**Cricetulus griseus Ugp2 – UTP--glucose-1-phosphate uridylyltransferase**

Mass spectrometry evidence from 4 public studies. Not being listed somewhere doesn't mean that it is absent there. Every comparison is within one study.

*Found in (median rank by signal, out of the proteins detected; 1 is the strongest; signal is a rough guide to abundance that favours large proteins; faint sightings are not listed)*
CHO cells  #300 of 1100 (1 study)
CHO-K1 cells  #360 of 820 (2 studies, 210 to 500)
V79 cells  #1000 of 2200 (1 study)

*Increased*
day 7 vs day 3 of fed-batch cultivation [CHO-K1 cells from 2 L bioreactor fed-batch cultivations]: 1.5x (n=3)